Eed, Polycomb protein EED, Mus musculus [Q921E6]

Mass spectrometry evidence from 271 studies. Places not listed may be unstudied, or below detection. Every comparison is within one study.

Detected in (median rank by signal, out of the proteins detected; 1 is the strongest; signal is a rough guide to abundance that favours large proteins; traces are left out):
* blood myeloid cells — rank 730 of 6000 (1 study)
* lung adenocarcinoma cells — rank 780 of 5500 (1 study)
* lymph node T cells — rank 1000 of 7000 (1 study)
* Th2 cells — rank 1000 of 7200 (2 studies, 920 to 1200)
* gastruloids — rank 920 of 5000 (1 study)
* N9 microglia — rank 1000 of 6300 (1 study)
* pluripotent stem cells — rank 1100 of 7000 (1 study)
* activated B cells — rank 1300 of 7800 (2 studies, 1100 to 1400)
* embryonic stem cells — rank 1100 of 4900 (26 studies, middle half 830 to 1200)
* bone marrow pro/pre-B cells — rank 980 of 4200 (1 study)
* muscle stem cells — rank 1300 of 6900 (1 study)
* spleen B cells — rank 1200 of 5900 (2 studies)
* B cells — rank 1300 of 6800 (2 studies, 1200 to 1400)
* MH22a cells — rank 1300 of 6300 (1 study)
* spermatocytes — rank 1400 of 7000 (1 study)
* bone marrow inflammatory monocytes — rank 1400 of 6700 (1 study)
* B16-F10 cells — rank 1400 of 7400 (1 study)
* ML-1 cells — rank 1400 of 7000 (1 study)
* spermatogonia — rank 1400 of 5900 (2 studies, 1200 to 1700)
* activated splenocytes — rank 1400 of 5000 (1 study)
* CD4+ T cells — rank 1600 of 6600 (8 studies, middle half 1500 to 1800)
* embryo head — rank 1700 of 7400 (1 study)
* spinal cord macrophages — rank 1800 of 8400 (1 study)
* CGR8 cells — rank 1500 of 6000 (1 study)
* NSC-34 cells — rank 1600 of 6300 (1 study)
* blood progenitor cells — rank 1900 of 8300 (1 study)
* anterior presomitic mesoderm — rank 1800 of 7500 (1 study)
* CD8+ T cells — rank 1700 of 6500 (14 studies, middle half 1500 to 2100)
* B16 cells — rank 1600 of 5600 (1 study)
* somites — rank 1800 of 7500 (1 study)
* MutuDC cells — rank 1700 of 6400 (1 study)
* T-cell blasts — rank 1400 of 4100 (1 study)
* muscle satellite cells — rank 1100 of 2700 (1 study)
* posterior presomitic mesoderm — rank 1900 of 7400 (1 study)
* LLC cells — rank 1700 of 5500 (1 study)
* cytotoxic T cells — rank 1800 of 6600 (5 studies, 1600 to 2000)
* blastocyst — rank 1500 of 4200 (3 studies, 1100 to 1800)
* microglia — rank 1900 of 7000 (5 studies, 1200 to 3800)
* J774A.1 cells — rank 1800 of 5900 (1 study)
* activated T cells — rank 1100 of 2300 (1 study)
* retinal progenitor cells — rank 1600 of 4700 (1 study)
* marginal zone B cells — rank 1700 of 4900 (1 study)
* splenic marginal zone B cells — rank 1700 of 4900 (1 study)
* T cells — rank 1900 of 6100 (3 studies, 1800 to 2200)
* thymus — rank 2200 of 7900 (2 studies, 2000 to 2400)
* Neuro-2a cells — rank 2100 of 7200 (2 studies)
* BMA3.1A7 cells — rank 1800 of 5500 (1 study)
* cardiac outflow tract — rank 2000 of 6200 (1 study)
* neural stem cells — rank 2000 of 6000 (2 studies, 580 to 3400)
* Th17 cells — rank 2000 of 6000 (1 study)
* kidney medullary cells — rank 1700 of 4200 (1 study)
* pancreatic cancer cells — rank 2200 of 7100 (1 study)
* IMG microglial cells — rank 2300 of 7800 (2 studies, 1600 to 3000)
* MEF cells — rank 1900 of 5100 (1 study)
* colon epithelium (Mus musculus with Citrobacter rodentium) — rank 2100 of 6300 (1 study)
* preMegE bone marrow progenitors — rank 1700 of 4200 (1 study)
* head — rank 2000 of 5800 (1 study)
* leukemia stem cells — rank 2100 of 6100 (2 studies, 2000 to 2200)
* naive CD4+ T cells — rank 1700 of 3800 (3 studies, 1400 to 1900)
* lineage-negative bone marrow cells — rank 1700 of 4000 (1 study)
* E0771 cells — rank 2200 of 6000 (1 study)
* lung tumor — rank 1900 of 4400 (1 study)
* mIMCD-3 cells — rank 2000 of 5100 (2 studies, 1700 to 2300)
* testis — rank 2600 of 8400 (3 studies, 2300 to 5100)
* neocortex — rank 2100 of 5100 (1 study)
* naive CD8+ T cells — rank 2000 of 4700 (2 studies, 1700 to 2300)
* spleen T cells — rank 1700 of 3300 (1 study)
* γδT17 cells — rank 2300 of 6100 (1 study)
* immortalized macrophages — rank 2100 of 4900 (1 study)
* MII oocytes — rank 2200 of 5200 (2 studies, 1400 to 3000)
* preCFU-E bone marrow progenitors — rank 2000 of 4400 (1 study)
* 8-cell embryo — rank 1900 of 3900 (2 studies, 1200 to 2700)
* Ba/F3 cells — rank 2300 of 5300 (2 studies, 2200 to 2400)
* intestinal organoids — rank 2300 of 5300 (2 studies, 2200 to 2400)
* spinal cord neural stem cells — rank 2300 of 5400 (1 study)
* lung neutrophils — rank 2000 of 4200 (1 study)
* natural killer cells — rank 2200 of 4600 (1 study)
* embryo — rank 2400 of 5400 (2 studies, 2100 to 2600)
* hematopoietic progenitor cells — rank 2600 of 6600 (1 study)
* AML cells — rank 2400 of 5600 (1 study)
* primary myoblasts — rank 2500 of 6000 (1 study)
* morula — rank 2100 of 4300 (2 studies, 1300 to 2900)
* pre-B cells — rank 1800 of 3000 (2 studies)
* late 2-cell embryo — rank 2400 of 5200 (2 studies, 1400 to 3300)
* podocytes — rank 2900 of 7400 (1 study)
* neuroblastoma tumor — rank 3000 of 8200 (2 studies, 2900 to 3200)
* AML12 cells — rank 2100 of 4100 (3 studies, 1800 to 3000)
* hepatoma cells — rank 3100 of 8600 (1 study)
* bone marrow monocytes — rank 2200 of 4100 (1 study)
* colon — rank 3300 of 8800 (3 studies, 2800 to 4000)
* late 1-cell embryo — rank 2500 of 5200 (2 studies, 1600 to 3400)
* round spermatids — rank 2900 of 7000 (1 study)
* peritoneal exudate cells — rank 2400 of 4700 (1 study)
* splenic red pulp macrophages — rank 2800 of 6400 (1 study)
* BV-2 cells — rank 2800 of 6200 (3 studies, 2500 to 3500)
* peritoneal mast cells — rank 2500 of 4700 (1 study)
* colon epithelial cells — rank 3000 of 6800 (3 studies, 2600 to 3700)
* cortical astrocytes — rank 2900 of 6500 (1 study)
* pancreatic cancer organoids — rank 2600 of 5100 (1 study)
* bone marrow neutrophils — rank 2300 of 4000 (3 studies, 2000 to 2700)
* preosteoclasts — rank 2700 of 5600 (1 study)
* immortalized bone marrow-derived macrophages — rank 2600 of 5100 (3 studies, 1300 to 2900)
* intestinal epithelial cells — rank 3100 of 7300 (1 study)
* spleen — rank 3300 of 7800 (8 studies, middle half 1800 to 3700)
* small cell lung cancer cells — rank 2800 of 5700 (1 study)
* activated CD4+ T cells — rank 2500 of 4600 (2 studies, 2400 to 2700)
* glomeruli — rank 3700 of 9700 (1 study)
* NIH-3T3 cells — rank 2900 of 5800 (4 studies, 2700 to 3100)
* colon (Mus musculus with Citrobacter rodentium) — rank 2600 of 4700 (1 study)
* embryonic fibroblasts — rank 3100 of 6500 (15 studies, middle half 2600 to 3300)
* fibroblasts — rank 3000 of 6400 (2 studies, 2500 to 3600)
* cancer-associated fibroblasts — rank 2900 of 5500 (1 study)
* bone marrow — rank 3400 of 7600 (2 studies, 3300 to 3500)
* forebrain — rank 3500 of 7600 (1 study)
* kidney — rank 3700 of 8100 (4 studies, 2100 to 6600)
* lung — rank 3800 of 8200 (4 studies, 1400 to 5000)
* Hoxb8-derived neutrophils — rank 2600 of 3900 (1 study)
* Hepa 1-6 cells — rank 3700 of 7800 (1 study)
* ovary — rank 3700 of 7900 (1 study)
* RAW264.7 cells — rank 3100 of 5300 (3 studies, 2500 to 3300)
* neural retina — rank 3400 of 6200 (2 studies, 3100 to 3600)
* LM3 cells — rank 3300 of 5800 (1 study)
* intestine — rank 3900 of 7800 (2 studies, 2700 to 5000)
* Hoxb8 progenitor cells — rank 3100 of 4800 (1 study)
* CLU177 cells — rank 2900 of 4100 (1 study)
* skeletal muscle — rank 3900 of 7500 (2 studies, 3800 to 4000)
* GT1-7 cells — rank 2900 of 4200 (1 study)
* peritoneal macrophages — rank 3800 of 6800 (1 study)
* bone marrow-derived macrophages — rank 3600 of 6300 (6 studies, 2400 to 3900)
* small intestine epithelium — rank 3300 of 4900 (1 study)
* lung fibroblasts — rank 4000 of 7100 (1 study)
* small intestine — rank 3700 of 6000 (2 studies, 3400 to 4100)
* retina — rank 3800 of 6100 (5 studies, 2900 to 4800)
* ileum — rank 3800 of 6100 (1 study)
* cultured microglia — rank 4200 of 7000 (1 study)
* bEnd.3 cells — rank 3700 of 5600 (1 study)
* MIN6 cells — rank 4500 of 8300 (1 study)
* C2C12 cells — rank 3900 of 6100 (2 studies, 3000 to 4800)
* pancreas — rank 4500 of 7900 (1 study)
* brain — rank 4900 of 8900 (2 studies, 3300 to 6600)
* hippocampal neurons — rank 4700 of 8000 (1 study)
* proximal colon — rank 4100 of 5900 (1 study)
* distal colon — rank 4100 of 6000 (1 study)
* large intestine — rank 4500 of 7300 (1 study)
* mast cells — rank 4400 of 6600 (1 study)
* liver — rank 5000 of 8300 (8 studies, middle half 4600 to 5000)
* cortical neurons — rank 4600 of 6900 (1 study)
* pancreatic islets — rank 5100 of 8500 (2 studies, 4600 to 5600)
* paw skin — rank 4700 of 6900 (2 studies, 4400 to 4900)
* kidney glomerulus — rank 5600 of 8800 (1 study)
* primary neurons — rank 6400 of 9200 (1 study)

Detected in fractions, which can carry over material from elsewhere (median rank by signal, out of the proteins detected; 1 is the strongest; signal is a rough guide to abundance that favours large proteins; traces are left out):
* embryonic stem cells, chromatin — rank 270 of 3500 (5 studies, 220 to 440)
* embryonic stem cells, nuclear extract — rank 290 of 3200 (2 studies, 280 to 300)
* embryonic fibroblasts, chromatin gradient fraction 2 — rank 320 of 1900 (1 study)
* early differentiated embryonic stem cells, chromatin — rank 530 of 4200 (1 study)
* embryonic stem cells, mitotic chromosomes — rank 500 of 3100 (1 study)
* pluripotent stem cells, chromatin — rank 800 of 5600 (1 study)
* embryonic stem cells, nucleus — rank 890 of 5400 (2 studies, 600 to 1200)
* epiblast stem cells, chromatin — rank 790 of 4000 (1 study)
* brain endothelial cells, extracellular vesicles — rank 980 of 4900 (1 study)
* C2C12 cells, nucleus — rank 1200 of 5800 (1 study)
* stem cells, chromatin — rank 1200 of 4300 (1 study)
* bone marrow, membranes — rank 2600 of 8900 (1 study)

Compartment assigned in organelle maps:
* nuclear chromatin — E14TG2a cells
* chromatin — E14TG2a cells

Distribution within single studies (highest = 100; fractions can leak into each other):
* blastocyst 100, 8-cell embryo 45, morula 42, MII oocytes 36, down to 4-cell embryo 28
* microglia 100, BV-2 cells 29, cultured microglia 11
* fractions of neural stem cells: nucleus 100, whole 24, cytosol 20

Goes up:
* mouse oocytes and preimplantation embryos | 8-cell embryo vs 4-cell embryo | 1.6-fold (n=3)
* blastocysts from C57BL/6J female x PWK/PhJ male mice, cultured in vitro from 8-cell embryos vs full-grown oocytes of C57BL/6J female mice | blastocyst vs full-grown oocyte | quantified only in Blastocyst (n=2)
* decellularized extracellular matrix of colon from mice | DSS colitis day 10 vs healthy | 2-fold (n=5)
* immortalized mouse macrophages with CRISPR MARCKS knockout | LPS (24 h) vs untreated, in MARCKS knockout cells | 2-fold (n=3)
* intestinal epithelial cells isolated from the colon of mice | wild-type Citrobacter rodentium infection vs uninfected | 1.4-fold (n=2)
* testes of adult mice | Mov10l1 conditional knockout vs littermate control | 1.9-fold (n=5)
* in vitro differentiated Th17 T cells from mouse | Stat3 S727 mutant vs wild type | 1.9-fold (n=4)

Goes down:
* primary B cells from mouse lymph nodes, activated in culture | rapamycin vs no rapamycin, both with anti-IgM + anti-CD40 + IL-4 | 1.6-fold (n=3)
* brain of C57BL/6J mice | 4 weeks vs 1 week of age | quantified only in 1 week (n=9)
* EpCAM+ colonic epithelial cells sorted from distal colon of C57BL/6 mice | C. rodentium-attached vs non-attached cells, wild-type infection at 6 dpi | 1.4-fold (n=3)
* cultured early preimplantation embryos of mice | cycloheximide (9 h) vs untreated (9 h) | 2.9-fold (n=2)
* cultured early preimplantation embryos of mice | cycloheximide (12 h) vs untreated (12 h) | 2.8-fold (n=2)
* mouse embryonic stem cells (E14TG2a) differentiated towards epiblast-like cells | 72 h of epiblast-like cell induction vs untreated | 1.8-fold (n=4)
* epiblast-like cells differentiated for 48 h from mouse J1 embryonic stem cells vs naive mouse J1 embryonic stem cells cultured in 2i/LIF | epiblast-like cells (48 h differentiation) vs naive embryonic stem cells, both wild type | 1.8-fold (n=3)
* mouse EPP2 pancreatic cancer cells with doxycycline-induced Cas9 | Ctu1 knockout vs control, both with 50 nM rapamycin | 1.5-fold (n=5)
* mouse embryonic stem cell-derived gastruloids | 48 h vs 0 h | 1.7-fold (n=3)
* mouse embryonic stem cell-derived gastruloids | 72 h vs 0 h | 2.1-fold (n=3)
* mouse embryonic stem cell-derived gastruloids | 96 h vs 0 h | 2.3-fold (n=3)
* mouse embryonic stem cell-derived gastruloids | 120 h vs 0 h | 2.4-fold (n=3)
* primary hepatocytes isolated from mouse liver, cultured | Lrrc58 siRNA B vs scramble siRNA | 1.3-fold (n=5)
* mini-gut organoids grown from mouse Lgr5+ intestinal stem cells in Matrigel | differentiated enterocyte-like state (Wnt inhibition with IWP-2) vs crypt-like state (Wnt stimulation with CHIR99021) | 2.3-fold (n=3)
* mini-gut organoids grown in Matrigel from mouse Lgr5+ intestinal stem cells | differentiated (Wnt inhibition, IWP-2) vs crypt-like (Wnt stimulation, CHIR99021) | 2.3-fold (n=3)
* acutely isolated (CD11b MACS) microglia from mice | Cln3Δex7/8 homozygous vs control, at 12 months of age | 1.5-fold (n=4)
* neocortex lysate of CD-1 mice | P0 vs E17 | 1.7-fold (n=3)
* subcutaneous white adipose tissue of male C57BL/6J mice | cold (5 °C) vs thermoneutral (30 °C), 3 weeks | 1.6-fold (n=5)

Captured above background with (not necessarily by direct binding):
* immunoprecipitates from the cytoplasmic fraction of mouse B16 melanoma cells | anti-EZH2 pull-down vs IgG control | quantified only in EZH2 IP (n=3)
* nuclear extracts of mouse embryonic stem cells incubated with beads | Klf2 pull-down vs control pull-down | 2.2-fold (n=2, technical repeats)
* anti-TET1 ChIP-MS pull-downs from mouse embryonic stem cells grown in serum plus LIF | TET1 pull-down from wild-type cells vs Tet1 knockout cells | 2.3-fold (n=3)
* ChIP pull-downs of crosslinked chromatin from mouse R1E embryonic stem cells | TRF2 ChIP vs IgG ChIP | 4-fold (n=4)
* co-immunoprecipitations from wild-type mouse embryonic stem cells | EED pull-down vs control IgG | quantified only in EED pull-down (n=3)
* anti-FLAG pull-downs from nuclear extracts of mouse embryonic stem cells | Flag-SUZ12-L pull-down vs untagged Suz12 knockout | quantified only in SUZ12-L rescue (n=3)
* anti-FLAG pull-downs from nuclear extracts of mouse embryonic stem cells | Flag-SUZ12-S pull-down vs untagged Suz12 knockout | quantified only in SUZ12-S rescue (n=3)
* immunoprecipitations from nuclear extracts of mouse E14 embryonic stem cells | anti-SUZ12 IP vs IgG control IP | 320-fold (n=3)
* anti-EED pull-downs from mouse trophoblast stem cells | EED pull-down from wild-type vs Eed knockout cells | quantified only in wild type (n=3)

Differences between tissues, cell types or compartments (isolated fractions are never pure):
* fractions of E14 mouse embryonic stem cells | nuclear extract vs cytosolic fraction | 6.5-fold higher (n=2)
* FACS-sorted cells from mouse embryonic stem cell-derived gastruloids | BFP-positive vs reporter-negative cells | 1.9-fold higher (n=3)
* Mus musculus nuclear extract | kidney vs liver, ZT7 | 2-fold lower (n=3)
* Mus musculus nuclear extract | lung vs liver, ZT7 | 2.1-fold lower (n=3)
* mouse neural stem cells | nucleus vs whole cell input | 4.2-fold higher (n=4)
* mouse neural stem cells | nucleus vs cytosol | 5-fold higher (n=4)
* Mus musculus | pDC vs cDC2 | 1.6-fold lower (n=4)
* Mus musculus T-cell blasts | TIS vs parental cell lysate | 3.4-fold lower (n=3)

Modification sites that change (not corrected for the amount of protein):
* S2 phosphorylation (Q921E6): mouse embryonic stem cells grown in SILAC medium | etoposide (0.5 µM, 4 h) vs untreated | 1.8-fold higher (n=2)
* S34 phosphorylation (Q921E6): mouse Ba/F3 pro-B cells expressing JAK2 | ruxolitinib and EPO vs EPO alone, wild-type JAK2 | 2.8-fold lower (n=4)
* S34 phosphorylation (Q921E6): mouse Ba/F3 cells expressing FLT3-ITD with the insertion in the juxtamembrane domain | quizartinib (24 h) vs untreated | 2.7-fold lower (n=4)
* S34 phosphorylation (Q921E6): ULK1/ULK2 double knockout mouse embryonic fibroblasts | HBSS starvation (1 h) vs fed DMEM, in ULK1-re-expressing cells | 1.6-fold lower (n=5)